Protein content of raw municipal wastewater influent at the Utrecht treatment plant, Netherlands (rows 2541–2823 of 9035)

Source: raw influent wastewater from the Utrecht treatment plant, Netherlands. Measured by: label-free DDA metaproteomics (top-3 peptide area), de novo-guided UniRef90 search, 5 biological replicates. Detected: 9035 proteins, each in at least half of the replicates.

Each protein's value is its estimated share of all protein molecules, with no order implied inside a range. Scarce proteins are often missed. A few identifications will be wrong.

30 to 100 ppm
• A0A0E2GKH7, Uncharacterized protein
• A0A0J0YFK7, LemA family protein
• A0A0J8VKL0, ATP synthase epsilon chain
• A0A0M4HA45, Uncharacterized protein
• A0A139K5A1, SusD family protein
• A0A1C5LAK0, Purine-binding protein BAB2_0673
• A0A1C5MDV8, Maltose-binding periplasmic proteins/domains
• A0A1C6GMW5, Permease IIC component
• A0A1D2UK70, Chaperonin GroEL
• A0A1G6QUI1, Large ribosomal subunit protein uL15
• A0A1H9D8W8, Elongation factor Tu
• A0A1J5CAE4, Uncharacterized protein
• A0A1Q6PYN1, Solute-binding protein family 5 domain-containing protein
• A0A1Y4L9A6, Co-chaperonin GroES
• A0A258Q769, Large ribosomal subunit protein uL2
• A0A2R9AMP9, Ig-like domain-containing protein from Pan paniscus
• A0A349QRI9, Phosphoenolpyruvate carboxykinase (ATP)
• A0A349WBW0, Pilin
• A0A350C119, Large ribosomal subunit protein uL29
• A0A352RNT6, SLH domain-containing protein
• A0A374HLH1, Flagellin
• A0A3B9PJY1, OmpA-like domain-containing protein
• A0A3D3W576, Citrate synthase
• A0A414EX35, Cell surface protein
• A0A427PQW5, OmpA family protein
• A0A494TAL1, Histidinol dehydrogenase
• A0A4R0E8E3, Uncharacterized protein
• A0A5C7SU12, 60 kDa chaperonin
• A0A5J6Q7D9, 6 7-dimethyl-8-ribityllumazine synthase
• A0A6G8ADE4, Porin
• A0A6L6XZU9, Porin OmpF
• A0A7V7X0U2, Chaperonin GroEL
• A0A7Y5MY73, Cell surface protein
• A0A851IES1, Pyruvate:ferredoxin oxidoreductase
• A0A8C3L016, Fatty acid-binding protein heart from Chrysolophus pictus
• A0A927ZB23, Glutamate dehydrogenase
• A0A928I8M7, Large ribosomal subunit protein uL2
• A0A930SEQ2, Hydroxylamine reductase
• A0A942QUS4, Porin
• A0A943S521, Glutamate dehydrogenase
• A0A9D5LR32, DNA-directed RNA polymerase subunit beta'
• A0A9D9LK24, Large ribosomal subunit protein uL1
• A0A9D9WFT5, Ketol-acid reductoisomerase (NADP(+))
• A0A9D9WNH5, Pyruvate:ferredoxin (Flavodoxin) oxidoreductase
• A0A9E0DVU2, S-layer homology domain-containing protein
• A0A9X3UZJ7, Pilin
• A9299_03660, Peptidyl-prolyl cis-trans isomerase from Faucicola osloensis
• aceB, Malate synthase from Azoarcus sp.
• aceF, Pyruvate dehydrogenase multienzyme complex E2 component dihydrolipoyl transacetylase from Arcobacter suis
• ackA, Acetate kinase from Aeromonas hydrophila
• ACNJC6_00377, Uncharacterized protein from Acinetobacter johnsonii
• ahpC, Alkyl hydroperoxide reductase C from Azoarcus sp.
• AOX56_03505, DNA-binding protein from Aeromonas sobria
• apr, Subtilisin BPN' from Bacillus amyloliquefaciens
• aprE, M-protease from Shouchella clausii
• araA, L-arabinose isomerase from Pseudobutyrivibrio xylanivorans
• atpC, ATP synthase epsilon chain from Acinetobacter indicus
• atpD, ATP synthase subunit beta from Wansuia hejianensis
• atpG, ATP synthase gamma chain from Aliarcobacter cryaerophilus
• AVENP_2539, CoA ester lyase from Arcobacter venerupis
• BCCH1_59330, Spermidine/putrescine ABC transporter ATPase from Burkholderia contaminans
• BDD18_3216, Catalase from Acidovorax temperans
• BHF72_0059, 30S ribosomal protein S1 from Cloacibacterium normanense
• BHF72_0505, Superoxide dismutase from Cloacibacterium normanense
• BHF72_0565, SusD family protein from Cloacibacterium normanense
• BN938_2847, DUF2795 domain-containing protein from Mucinivorans hirudinis
• BV97_05119, Cold shock protein (Beta-ribbon CspA family) from Novosphingobium resinovorum
• BWK72_01025, OmpA-like domain-containing protein from Rhodoferax ferrireducens
• C3729_05140, DUF5689 domain-containing protein from Cloacibacterium normanense
• C798_19300, ABC transporter ATP-binding protein from Herbaspirillum rubrisubalbicans
• C802_01875, OOP family OmpA-OmpF porin from Phocaeicola sartorii
• CDSN, Corneodesmosin from Homo sapiens
• CE91St12_12230, Cell surface protein from Bacteroides uniformis
• CE91St7_12760, DUF4988 domain-containing protein from Phocaeicola dorei
• CHX27_09100, LemA family protein from Flavobacterium aurantiibacter
• CRV04_08790, succinate dehydrogenase from Candidatus Marinarcus aquaticus
• CU320_05455, Uncharacterized protein from Acinetobacter pseudolwoffii
• cysN, sulfate adenylyltransferase from Candidatus Tachikawaea gelatinosa
• dksA, RNA polymerase-binding transcription factor DksA from Acinetobacter rudis
• DLEC1, Erythroagglutinating phytohemagglutinin from Phaseolus vulgaris
• DNK49_11970, Nitrite reductase from Parazoarcus communis
• DTO96_100375, Outer membrane porin protein 32 from Ephemeroptericola cinctiostellae
• DW079_08660, ROK family protein from Segatella copri
• DW116_09635, Fibronectin type III domain-containing protein from [Ruminococcus] lactaris
• DW192_04275, UPF0145 protein DW192_04275 from Segatella copri
• DW216_20620, DUF4988 domain-containing protein from Bacteroides uniformis
• DW250_01585, Periplasmic chaperone PpiD from Segatella copri
• DW912_16230, Flagellin from Agathobacter rectalis
• DXD90_18765, Cell surface protein from Bacteroides uniformis
• E0H85_03790, Uncharacterized protein from Acinetobacter terrae
• E5Z56_05960, NIF system FeS cluster assembly NifU N-terminal domain-containing protein from Ruminococcus bovis
• ERS852569_03335, Uncharacterized protein from Blautia obeum
• EUBELI_20530, Carbohydrate ABC transporter substrate-binding protein from Lachnospira eligens
• EV680_12724, OmpA family protein from Uruburuella suis
• F2Z07_03480, DUF4988 domain-containing protein from Phocaeicola dorei
• F7D25_11220, 4-O-beta-D-mannosyl-D-glucose phosphorylase from Segatella copri
• F7D25_12810, inositol-3-phosphate synthase from Segatella copri
• F7D59_13255, TonB-dependent receptor from Segatella copri
• F994_00513, Porin domain-containing protein from Acinetobacter bohemicus
• F994_01908, Uncharacterized protein from Acinetobacter bohemicus
• FABP3, Fatty acid-binding protein heart from Gallus gallus
• fba, Fructose-1 6-bisphosphate aldolase class II from Parabacteroides johnsonii
• fbp_2, Fructose-1 6-bisphosphatase class 1 from Acinetobacter johnsonii
• fhs, Formate--tetrahydrofolate ligase from Clostridium cadaveris
• fhs, Formate--tetrahydrofolate ligase from Marvinbryantia formatexigens
• FP2_24230, ABC-type sugar transport system periplasmic component from Faecalibacterium prausnitzii
• FSC09_09695, Uncharacterized protein from Acinetobacter indicus
• fumB, Fumarate hydratase class I from Hoylesella marshii
• FYJ73_11975, Fucose isomerase from Hallella mizrahii
• GCWU000321_01538, SLH domain-containing protein from Dialister invisus
• gdhA, Glutamate dehydrogenase from Alysiella crassa
• gdhA, Glutamate dehydrogenase from Ruminococcus bromii
• glcB, Malate synthase G from Acinetobacter gerneri
• glnA, Glutamine synthetase from Arcobacter venerupis
• glnA_2, Glutamine synthetase from Planctopirus ephydatiae
• groEL, Chaperonin GroEL from Phocaeicola vulgatus
• groES, Co-chaperonin GroES from Bacteroides pyogenes
• H8Z83_17200, Tryptophanase from Dysosmobacter segnis
• hag_2, Flagellin from Clostridium homopropionicum
• HanXRQr2_Chr10g0422511, 11-S seed storage protein plant from Helianthus annuus
• hisD, Histidinol dehydrogenase from Arcobacter sp. AZ-2023
• HMPREF1064_00418, DUF4301 domain-containing protein from Phocaeicola dorei
• HNR75_000164, Porin from Tolumonas osonensis
• hupA, DNA-binding protein from Aeromonas veronii
• I6G90_19020, DNA-binding protein from Aeromonas allosaccharophila
• JAJ28_001625, Porin from Aeromonas hydrophila
• JCM15093_1129, Peptidyl-prolyl cis-trans isomerase from Bacteroides graminisolvens
• JEQ12_005306, dual-specificity kinase from Ovis aries
• katA, Catalase from Pseudomonas fluorescens
• kduI_1, 4-deoxy-L-threo-5-hexosulose-uronate ketol-isomerase from Phocaeicola vulgatus
• KK1_032510, Small ribosomal subunit protein uS3c from Cajanus cajan
• KRT76, Keratin, type II cytoskeletal 2 oral from Homo sapiens
• KTI-C, KTI-C protein from Solanum tuberosum
• leuA, 2-isopropylmalate synthase from Acinetobacter bohemicus
• LOC100541482, Fatty acid-binding protein heart from Meleagris gallopavo
• LUCI_4579, SLH domain-containing protein from Lucifera butyrica
• malP_2, Alpha-1 4 glucan phosphorylase from Agathobacter rectalis
• mdh, Malate dehydrogenase from Ramlibacter ginsenosidimutans
• metG, Methionine--tRNA ligase from Acinetobacter ursingii
• metQ, Lipoprotein from Aeromonas hydrophila
• mreB, Cell shape-determining protein MreB from Aliarcobacter cryaerophilus
• N6XCV0, Large ribosomal subunit protein uL29
• napA, Periplasmic nitrate reductase NapAB large subunit from Arcobacter suis
• nifJ, Pyruvate ferredoxin/flavodoxin oxidoreductase from Prevotella dentalis
• P0C5E5, Prolamin PPROL 14E from Oryza sativa
• P17314, Alpha-amylase/trypsin inhibitor CM3 from Triticum aestivum
• P20347, Cysteine protease inhibitor 1 from Solanum tuberosum
• PHAVU_007G275800g, Albumin-2 from Phaseolus vulgaris
• pnp, Polyribonucleotide nucleotidyltransferase from Lwoffella lincolnii
• porA, Pyruvate:ferredoxin oxidoreductase from Agathobacter rectalis
• ppdK, Pyruvate phosphate dikinase from Cloacibacterium normanense
• ppiB, Peptidyl-prolyl cis-trans isomerase from Aeromonas salmonicida
• PRU_2189, DUF2795 domain-containing protein from Xylanibacter ruminicola
• R5NXI0, Large ribosomal subunit protein bL21
• R7QZ18, Flagellin
• raiA, Ribosomal subunit interface protein from Aliarcobacter cryaerophilus
• rhaA, L-rhamnose isomerase from Segatella copri
• RMQ66_06900, Flagellin from Arcobacter sp. AZ-2023
• RMQ66_07995, Major outer membrane protein from Arcobacter sp. AZ-2023
• rplA, Large ribosomal subunit protein uL1 from Subsaximicrobium wynnwilliamsii
• rplB, Large ribosomal subunit protein uL2 from Zoogloea ramigera
• rplC, Large ribosomal subunit protein uL3 from Trichococcus ilyis
• rplD, Large ribosomal subunit protein uL4 from Phocaeicola vulgatus
• rplD, Large ribosomal subunit protein uL4 from Pseudomonas syringae
• rplD, Large ribosomal subunit protein uL4 from Metapseudomonas resinovorans
• rplD, Large ribosomal subunit protein uL4 from Rhodoferax sediminis
• rplE, Large ribosomal subunit protein uL5 from Nonlabens dokdonensis
• rplI, Large ribosomal subunit protein bL9 from Shigella dysenteriae
• rplI, Large ribosomal subunit protein bL9 from Escherichia coli
• rplI, Large ribosomal subunit protein bL9 from Salmonella typhimurium
• rplI, Large ribosomal subunit protein bL9 from Raoultella terrigena
• rplI, Large ribosomal subunit protein bL9 from Klebsiella pneumoniae
• rplJ, Large ribosomal subunit protein uL10 from Cronobacter sakazakii
• rplJ, Large ribosomal subunit protein uL10 from Photorhabdus laumondii
• rplJ, Large ribosomal subunit protein uL10 from Enterobacter lignolyticus
• rplJ, Large ribosomal subunit protein uL10 from Klebsiella pneumoniae
• rplJ, Large ribosomal subunit protein uL10 from Arsenophonus nasoniae
• rplJ, Large ribosomal subunit protein uL10 from Escherichia coli
• rplL, Large ribosomal subunit protein bL12 from Rhodoferax antarcticus
• rplP, Large ribosomal subunit protein uL16 from Phocaeicola vulgatus
• rplP, Large ribosomal subunit protein uL16 from Flavobacterium psychrophilum
• rplU, Large ribosomal subunit protein bL21 from Mediterranea massiliensis
• rplU, Large ribosomal subunit protein bL21 from Caecibacteroides pullorum
• rplU, Large ribosomal subunit protein bL21 from Candidatus Bacteroides merdavium
• rplX, Large ribosomal subunit protein uL24 from Acinetobacter tianfuensis
• rpmC, Large ribosomal subunit protein uL29 from Aeromonas sobria
• rpmC, Large ribosomal subunit protein uL29 from Shuttleworthella satelles
• RUMLAC_00599, LPXTG-motif cell wall anchor domain protein from [Ruminococcus] lactaris
• RUM_04490, Pyruvate phosphate dikinase from Ruminococcus champanellensis
• RVH16_01375, Cell surface protein from Bacteroides uniformis
• SAMN02745977_00301, Outer membrane protein (Porin) from Brachymonas denitrificans
• SAMN02927903_02563, LemA protein from Flavobacterium caeni
• SAMN04488505_11160, Nitrous oxide reductase apoprotein from Chitinophaga rupis
• SAMN05216206_2202, Isocitrate lyase from Pseudomonas guineae
• SAMN05216375_11278, D-3-phosphoglycerate dehydrogenase from Trichococcus ilyis
• SAMN05421730_103224, Pyruvate:ferredoxin oxidoreductase from Anaerobium acetethylicum
• SAMN05660845_0412, LemA protein from Flavobacterium swingsii
• sigA, RNA polymerase sigma factor SigA from Arcobacter ellisii
• SMPDL3B, Acid sphingomyelinase-like phosphodiesterase 3b from Homo sapiens
• Tharo_0544, Nitrous-oxide reductase from Thauera aromatica
• tig_3, Trigger factor from Roseburia faecis
• trxA, Thioredoxin from Flavobacterium franklandianum
• trxA_3, Thioredoxin from Flavobacterium succinicans
• tsf, Elongation factor Ts from Agathobacter rectalis
• tuf, Elongation factor Tu from Lachnospira eligens
• UniRef100_UPI0005AA314D, HU family DNA-binding protein
• UniRef100_UPI000D01F820, ATP synthase F1 subunit gamma
• UniRef100_UPI000E54069B, chaperonin GroEL
• UniRef100_UPI0011163643, HU family DNA-binding protein
• UniRef100_UPI0013C73BFA, nucleoid-associated protein HU-alpha
• UniRef100_UPI0014025CF8, hypothetical protein
• UniRef100_UPI00189E3898, methylglyoxal synthase
• UniRef100_UPI00189F9821, hypothetical protein
• UniRef100_UPI0018A9303D, cell surface protein
• UniRef100_UPI00191E61F7, malate dehydrogenase
• UniRef100_UPI001AA1B755, hypothetical protein
• UniRef100_UPI001C23C586, nucleoid-associated protein HU-alpha
• UniRef100_UPI00202F5B79, cell surface protein
• UniRef100_UPI0020303526, hypothetical protein
• UniRef100_UPI0021B4F289, major outer membrane protein
• UniRef100_UPI0021B5623E, major outer membrane protein
• UniRef100_UPI0021B59D1D, major outer membrane protein
• UniRef100_UPI0021B6CB1E, major outer membrane protein
• UniRef100_UPI002252FF47, HU family DNA-binding protein
• UniRef100_UPI00227C6FF6, hypothetical protein
• UniRef100_UPI00233EECD2, cell surface protein
• UniRef100_UPI00242C4815, OmpA family protein
• UniRef100_UPI002582BF2F, 50S ribosomal protein L21
• UniRef100_UPI002599B113, methylglyoxal synthase
• UniRef100_UPI0025A3C768, 50S ribosomal protein L21
• UniRef100_UPI002631B39E, 50S ribosomal protein L21
• UniRef100_UPI0029314452, 50S ribosomal protein L7/L12
• UniRef100_UPI002A0A0E9B, 50S ribosomal protein L7/L12
• UniRef100_UPI002AA90CA0, 50S ribosomal protein L7/L12
• UniRef90_UPI000427500C, hypothetical protein
• UniRef90_UPI00042A6A05, 30S ribosomal protein S5
• UniRef90_UPI0008318FFD, serine hydroxymethyltransferase
• UniRef90_UPI0008357270, cold-shock protein
• UniRef90_UPI00083691EE, ketol-acid reductoisomerase
• UniRef90_UPI000DB6E03B, LemA family protein
• UniRef90_UPI000EFAFBBB, 50S ribosomal protein L9
• UniRef90_UPI001030E835, glucose-6-phosphate isomerase
• UniRef90_UPI0013CABE36, fimbrial protein
• UniRef90_UPI00141FBEE7, DUF4214 domain-containing protein
• UniRef90_UPI001423E5A3, DUF4214 domain-containing protein
• UniRef90_UPI0014617150, M1214 N1 Fab light chain
• UniRef90_UPI00146F1E2B, OmpA family protein
• UniRef90_UPI00165EBE5C, SUBTILISIN BPN'
• UniRef90_UPI00191B01ED, OmpA family protein
• UniRef90_UPI00191B24AD, citrate synthase
• UniRef90_UPI001B799039, hypothetical protein
• UniRef90_UPI001BAD88B3, chaperonin GroEL
• UniRef90_UPI001BCC886D, LemA family protein
• UniRef90_UPI001BCDFA7C, SusE domain-containing protein
• UniRef90_UPI001D0E02F7, hypothetical protein
• UniRef90_UPI001F4AFC0F, DUF11 domain-containing protein
• UniRef90_UPI001FAF4F14, malate dehydrogenase
• UniRef90_UPI001FF3A0B3, TonB-dependent receptor
• UniRef90_UPI002091237D, DUF2795 domain-containing protein
• UniRef90_UPI00210D6815, 50S ribosomal protein L4
• UniRef90_UPI002114F1B4, TonB-dependent receptor
• UniRef90_UPI0021B4F289, major outer membrane protein
• UniRef90_UPI0021B5623E, major outer membrane protein
• UniRef90_UPI0021B59D1D, major outer membrane protein
• UniRef90_UPI0021B687B7, serine hydroxymethyltransferase
• UniRef90_UPI0021B6CB1E, major outer membrane protein
• UniRef90_UPI0021CA54A8, ADP-forming succinate--CoA ligase subunit beta
• UniRef90_UPI0021CD23AD, porin family protein
• UniRef90_UPI0022B9A842, methionine--tRNA ligase
• UniRef90_UPI0023566C71, flagellin
• UniRef90_UPI002492B5AA, porin Omp33-36
• UniRef90_UPI00257D0E78, flagellin
• UniRef90_UPI0025D0E6EA, enoyl-CoA hydratase-related protein
• UniRef90_UPI0026E93155, protein translocase subunit SecDF
• UniRef90_UPI00271ADAA7, porin
• UniRef90_UPI0028A87237, cell surface protein
• UniRef90_UPI00293985FD, glycosidase
• UniRef90_UPI0029A2A3B8, major outer membrane protein
• UniRef90_UPI0029F511FB, sulfate adenylyltransferase subunit CysN
• UniRef90_UPI002C3A40F2, pyridoxal phosphate-dependent aminotransferase
• Veis_2554, Phasin family protein from Verminephrobacter eiseniae
• WZCI, Serpin-Z1A from Triticum aestivum
• yfkN_1, Trifunctional nucleotide phosphoesterase protein YfkN from Faecalibacterium prausnitzii